Title: rpoA (DNA-directed RNA polymerase subunit alpha), Rhizobium favelukesii [W6RA67]

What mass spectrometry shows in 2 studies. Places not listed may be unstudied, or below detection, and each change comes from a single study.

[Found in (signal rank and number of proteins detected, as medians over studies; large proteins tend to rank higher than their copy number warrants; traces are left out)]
- cultured cells — #73 of 3300 (1 study)

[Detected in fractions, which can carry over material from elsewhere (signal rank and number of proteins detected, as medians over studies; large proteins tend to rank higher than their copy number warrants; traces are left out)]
- cultured cells, cytosol — #36 of 1800 (1 study)
- cultured cells, membranes — #130 of 2800 (1 study)